**Effect of 100 mM NaCl on proteins in the medium of Arabidopsis thaliana–Trichoderma harzianum co-cultures**

Arabidopsis thaliana seedlings were co-cultured with Trichoderma harzianum CBS 226.95 for five days in liquid plant nutrient medium with 100 mM NaCl or with no added salt. Proteins recovered from the filtered media were compared, using the protein databases of both organisms. Salt affects each partner directly and can also change the balance between them.

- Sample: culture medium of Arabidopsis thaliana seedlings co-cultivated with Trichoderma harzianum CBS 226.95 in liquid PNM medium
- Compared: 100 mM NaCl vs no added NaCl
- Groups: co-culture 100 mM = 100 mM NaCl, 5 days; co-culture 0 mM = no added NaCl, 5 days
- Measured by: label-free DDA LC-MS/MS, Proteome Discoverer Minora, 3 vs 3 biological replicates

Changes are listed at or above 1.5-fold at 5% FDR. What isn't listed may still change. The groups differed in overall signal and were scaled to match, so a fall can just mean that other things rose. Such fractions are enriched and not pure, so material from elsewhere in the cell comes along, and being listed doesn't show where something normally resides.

Of 568 proteins tested, 22 were higher and 5 lower in “co-culture 100 mM” than in “co-culture 0 mM”.

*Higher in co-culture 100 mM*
symbol	protein	organism	fold
T12E18_90	AT3g54400/T12E18_90	Arabidopsis thaliana	270-fold
M431DRAFT_508119	Metallo-beta-lactamase domain-containing protein	Trichoderma harzianum	120-fold
TUFA	Elongation factor Tu, mitochondrial	Arabidopsis thaliana	59-fold
PER62	Peroxidase 62	Arabidopsis thaliana	32-fold
PGIP1	Polygalacturonase inhibitor 1	Arabidopsis thaliana	25-fold
At1g78850	EP1-like glycoprotein 3	Arabidopsis thaliana	23-fold
At1g30700	Berberine bridge enzyme-like 8	Arabidopsis thaliana	23-fold
M431DRAFT_77370	Protein disulfide-isomerase	Trichoderma harzianum	21-fold
PME17	Probable pectinesterase/pectinesterase inhibitor 17	Arabidopsis thaliana	21-fold
NDPK2	Nucleoside diphosphate kinase II, chloroplastic	Arabidopsis thaliana	16-fold
M431DRAFT_21854	Translationally-controlled tumor protein homolog	Trichoderma harzianum	14-fold
TGG1	Myrosinase 1	Arabidopsis thaliana	11-fold
At1g78830	EP1-like glycoprotein 2	Arabidopsis thaliana	9.6-fold
KTI5	Kunitz trypsin inhibitor 5	Arabidopsis thaliana	8.1-fold

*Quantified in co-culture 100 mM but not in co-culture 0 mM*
gene	protein	matched_species	replicates_detected
M431DRAFT_99985	Amidohydrolase-related domain-containing protein	Trichoderma harzianum	3/3
At4g00165	Putative lipid-binding protein At4g00165	Arabidopsis thaliana	3/3
At1g08110	Lactoylglutathione lyase	Arabidopsis thaliana	3/3
LTPG6	Non-specific lipid transfer protein GPI-anchored 6	Arabidopsis thaliana	3/3
PATL2	Patellin-2	Arabidopsis thaliana	3/3
M431DRAFT_506592	Cofilin	Trichoderma harzianum	3/3
M431DRAFT_513359	Beta-lactamase-related domain-containing protein	Trichoderma harzianum	3/3
HIPL1	HIPL1 protein	Arabidopsis thaliana	3/3

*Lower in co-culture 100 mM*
gene	description	organism	fold
M431DRAFT_494007	Peptidase M14 domain-containing protein	Trichoderma harzianum	220-fold
M431DRAFT_529621	Glycoside hydrolase family 18 protein	Trichoderma harzianum	22-fold
M431DRAFT_494360	Ubiquitin-like domain-containing protein	Trichoderma harzianum	8.1-fold
UBQ8	Polyubiquitin 8	Arabidopsis thaliana	7.9-fold
M431DRAFT_526221	Peptidase S1 domain-containing protein	Trichoderma harzianum	4.8-fold

Many proteins that rose with salt are plant cell-wall and defence proteins: peroxidase 62, polygalacturonase inhibitor 1, EP1-like glycoproteins, a berberine bridge enzyme-like protein, a pectinesterase, myrosinase 1 and a Kunitz trypsin inhibitor. Several secreted fungal proteins fell, notably an M14 peptidase and a family 18 glycoside hydrolase. Because the medium contains proteins from both organisms, part of the change may reflect a shift in each partner's contribution. Intracellular proteins such as mitochondrial EF-Tu, cofilin and protein disulfide-isomerase also point to some release from damaged cells.